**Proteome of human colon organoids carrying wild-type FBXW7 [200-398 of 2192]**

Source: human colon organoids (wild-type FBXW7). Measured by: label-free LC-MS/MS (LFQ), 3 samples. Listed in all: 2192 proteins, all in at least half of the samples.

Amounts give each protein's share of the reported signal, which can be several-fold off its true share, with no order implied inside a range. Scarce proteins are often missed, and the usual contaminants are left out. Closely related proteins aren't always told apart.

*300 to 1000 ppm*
gene name	description
A0A1W2PNV4	Actin-related protein 2/3 complex subunit 1A
ABRACL	Costars family protein ABRACL
ACTR3	Actin-related protein 3
AKAP9	A-kinase anchor protein 9
ALDH3A1	Aldehyde dehydrogenase, dimeric NADP-preferring
ANP32A	Acidic leucine-rich nuclear phosphoprotein 32 family member A
ANXA4	Annexin A4
ANXA6	Annexin A6
APEX1	DNA repair nuclease/redox regulator APEX1
APRT	Adenine phosphoribosyltransferase
ARHGDIA	Rho GDP-dissociation inhibitor 1
ARPC1B	Actin-related protein 2/3 complex subunit 1B
ARPC5	Actin-related protein 2/3 complex subunit 5
ARRB1	Beta-arrestin-1
ATIC	Bifunctional purine biosynthesis protein ATIC
ATP1A1	Sodium/potassium-transporting ATPase subunit alpha-1
ATP1B1	Sodium/potassium-transporting ATPase subunit beta-1
B2M	Beta-2-microglobulin
BLVRB	Flavin reductase (NADPH)
C1QBP	Complement component 1 Q subcomponent-binding protein, mitochondrial
CANX	Calnexin
CAPG	Macrophage-capping protein
CAPS	Calcyphosin
CAPZA1	F-actin-capping protein subunit alpha-1
CBR1	Carbonyl reductase [NADPH] 1
CBX3	Chromobox protein homolog 3
CCT2	T-complex protein 1 subunit beta
CCT4	T-complex protein 1 subunit delta
CCT6A	T-complex protein 1 subunit zeta
CCT7	T-complex protein 1 subunit eta
CCT8	T-complex protein 1 subunit theta
CD9	CD9 antigen
CDC37	Hsp90 co-chaperone Cdc37
CDH1	Cadherin-1
CDH17	Cadherin-17
CDV3	Protein CDV3 homolog
CLTC	Clathrin heavy chain 1
CNDP2	Cytosolic non-specific dipeptidase
COTL1	Coactosin-like protein
COX6B1	Cytochrome c oxidase subunit 6B1
CSRP1	Cysteine and glycine-rich protein 1
CTSD	Cathepsin D
CTSH	Pro-cathepsin H
CTTN	Src substrate cortactin
DCTN1	Dynactin subunit 1
DDX17	Probable ATP-dependent RNA helicase DDX17
DDX39B	Spliceosome RNA helicase DDX39B
DGKA	Diacylglycerol kinase alpha
DHX9	ATP-dependent RNA helicase A
DKC1	H/ACA ribonucleoprotein complex subunit DKC1
DSP	Desmoplakin
DYNLL1	Dynein light chain 1, cytoplasmic
ECHS1	Enoyl-CoA hydratase, mitochondrial
EEF1B2	Elongation factor 1-beta
EFHD2	EF-hand domain-containing protein D2
EIF4A1	Eukaryotic initiation factor 4A-I
EIF4A2	Eukaryotic initiation factor 4A-II
EIF4H	Eukaryotic translation initiation factor 4H
EPCAM	Epithelial cell adhesion molecule
ESD	S-formylglutathione hydrolase
ETFA	Electron transfer flavoprotein subunit alpha, mitochondrial
EWSR1	RNA-binding protein EWS
FBP1	Fructose-1,6-bisphosphatase 1
FKBP4	Peptidyl-prolyl cis-trans isomerase FKBP4
FTSJ3	pre-rRNA 2'-O-ribose RNA methyltransferase FTSJ3
GANAB	Neutral alpha-glucosidase AB
GDI2	Rab GDP dissociation inhibitor beta
GNB1	Guanine nucleotide-binding protein G(I)/G(S)/G(T) subunit beta-1
GNB2	Guanine nucleotide-binding protein G(I)/G(S)/G(T) subunit beta-2
GOT2	Aspartate aminotransferase, mitochondrial
GSR	Glutathione reductase, mitochondrial
H2AZ2/H2AZ1	Histone H2A.V
HDGF	Hepatoma-derived growth factor
HNRNPA0	Heterogeneous nuclear ribonucleoprotein A0
HNRNPAB	Heterogeneous nuclear ribonucleoprotein A/B
HNRNPR	Heterogeneous nuclear ribonucleoprotein R
HNRNPUL2	Heterogeneous nuclear ribonucleoprotein U-like protein 2
HSPA9	Stress-70 protein, mitochondrial
ILF2	Interleukin enhancer-binding factor 2
ILF3	Interleukin enhancer-binding factor 3
IQGAP1	Ras GTPase-activating-like protein IQGAP1
JPT1	Jupiter microtubule associated homolog 1
JUP	Junction plakoglobin
KHDRBS1	KH domain-containing, RNA-binding, signal transduction-associated protein 1
KHSRP	Far upstream element-binding protein 2
KPNB1	Importin subunit beta-1
LASP1	LIM and SH3 domain protein 1
LGALS3BP	Galectin-3-binding protein
LMNB2	Lamin-B2
LRRFIP1	Leucine-rich repeat flightless-interacting protein 1
LTA4H	Leukotriene A-4 hydrolase
MAP4	Microtubule-associated protein 4
MGST1	Microsomal glutathione S-transferase 1
MISP	Mitotic interactor and substrate of PLK1
MTHFD1	C-1-tetrahydrofolate synthase, cytoplasmic
NACA	Nascent polypeptide-associated complex subunit alpha, muscle-specific form
NAMPT	Nicotinamide phosphoribosyltransferase
NANS	N-acetylneuraminate-9-phosphate synthase
NONO	Non-POU domain-containing octamer-binding protein
NPC2	NPC intracellular cholesterol transporter 2
PA2G4	Proliferation-associated protein 2G4
PAICS	Bifunctional phosphoribosylaminoimidazole carboxylase/phosphoribosylaminoimidazole succinocarboxamide synthetase
PCBP2	Poly(rC)-binding protein 2
PCNA	Proliferating cell nuclear antigen
PCNP	PEST proteolytic signal-containing nuclear protein
PDIA4	Protein disulfide-isomerase A4
PDXK	Pyridoxal kinase
PFKL	ATP-dependent 6-phosphofructokinase, liver type
PFN2	Profilin
PGD	6-phosphogluconate dehydrogenase, decarboxylating
PHGDH	D-3-phosphoglycerate dehydrogenase
PLS3	Plastin-3
POF1B	Protein POF1B
PPIB	Peptidyl-prolyl cis-trans isomerase B
PPL	Periplakin
PPP2R1A	Serine/threonine-protein phosphatase 2A 65 kDa regulatory subunit A alpha isoform
PREP	Prolyl endopeptidase
PRKCSH	Glucosidase 2 subunit beta
PRKDC	DNA-dependent protein kinase catalytic subunit
PSAP	Prosaposin
PSMA1	Proteasome subunit alpha type-1
PSMA3	Proteasome subunit alpha type-3
PSMA5	Proteasome subunit alpha type-5
PSMA6	Proteasome subunit alpha type-6
PSMA7	Proteasome subunit alpha type-7
PSME2	Proteasome activator complex subunit 2
RAB10	Ras-related protein Rab-10
RAB11B/RAB11A	Ras-related protein Rab-11B
RAB6A/RAB6B	Ras-related protein Rab-6A
RANBP1	Ran-specific GTPase-activating protein
RBM25	RNA-binding protein 25
RBMX/RBMXL1	RNA-binding motif protein, X chromosome
RHOC	Rho-related GTP-binding protein RhoC
RPL10A	Large ribosomal subunit protein uL1
RPL11	Large ribosomal subunit protein uL5
RPL15	Large ribosomal subunit protein eL15
RPL18A	Large ribosomal subunit protein eL20
RPL22	Large ribosomal subunit protein eL22
RPL23A	Large ribosomal subunit protein uL23
RPL30	Large ribosomal subunit protein eL30
RPL4	Large ribosomal subunit protein uL4
RPL5	Large ribosomal subunit protein uL18
RPL7	Large ribosomal subunit protein uL30
RPL9	Large ribosomal subunit protein uL6
RPS13	Small ribosomal subunit protein uS15
RPS14	Small ribosomal subunit protein uS11
RPS15A	Small ribosomal subunit protein uS8
RPS17	Small ribosomal subunit protein eS17
RPS18	Small ribosomal subunit protein uS13
RPS19	Small ribosomal subunit protein eS19
RPS2	Small ribosomal subunit protein uS5
RPS20	Small ribosomal subunit protein uS10
RPS21	Small ribosomal subunit protein eS21
RPS26/RPS26P11	Small ribosomal subunit protein eS26
RPS28	Small ribosomal subunit protein eS28
RPS3A	Small ribosomal subunit protein eS1
RPS5	Small ribosomal subunit protein uS7
RPS8	Small ribosomal subunit protein eS8
RTN3	Reticulon-3
RUVBL1	RuvB-like 1
RUVBL2	RuvB-like 2
S100A16	Protein S100-A16
SDHA	Succinate dehydrogenase [ubiquinone] flavoprotein subunit, mitochondrial
SEPT9	Septin 9 isoform 1
SEPTIN2	Septin-2
SEPTIN7	Septin-7
SERPINB1	Leukocyte elastase inhibitor
SERPINB6	Serpin B6
SFPQ	Splicing factor, proline- and glutamine-rich
SLC25A5	ADP/ATP translocase 2
SNRPA	U1 small nuclear ribonucleoprotein A
SNRPD1	Small nuclear ribonucleoprotein Sm D1
SNRPD2	Small nuclear ribonucleoprotein Sm D2
SNRPF	Small nuclear ribonucleoprotein F
SRP9	Signal recognition particle 9 kDa protein
SRSF6	Serine/arginine-rich splicing factor 6
SRSF7	Serine/arginine-rich splicing factor 7
ST13/ST13P4	Hsc70-interacting protein
STIP1	Stress-induced-phosphoprotein 1
STMN1	Stathmin
SUB1	Activated RNA polymerase II transcriptional coactivator p15
SUMO1	Small ubiquitin-related modifier 1
SYNCRIP	Heterogeneous nuclear ribonucleoprotein Q
SYNE1	Nesprin-1
TCP1	T-complex protein 1 subunit alpha
TPD52L2	Tumor protein D54
TPM1	Tropomyosin alpha-1 chain
TRIM28	Transcription intermediary factor 1-beta
TUBA1C	Tubulin alpha-1C chain
TUBA4A	Tubulin alpha-4A chain
TUFM	Elongation factor Tu, mitochondrial
TWF2	Twinfilin-2
TXNDC5	Thioredoxin domain-containing protein 5
U2AF2	Splicing factor U2AF 65 kDa subunit
UBE2V2/UBE2V1	Ubiquitin-conjugating enzyme E2 variant 2
VDAC1	Non-selective voltage-gated ion channel VDAC1
WDR1	WD repeat-containing protein 1
YBX1	Y-box-binding protein 1
YWHAH	14-3-3 protein eta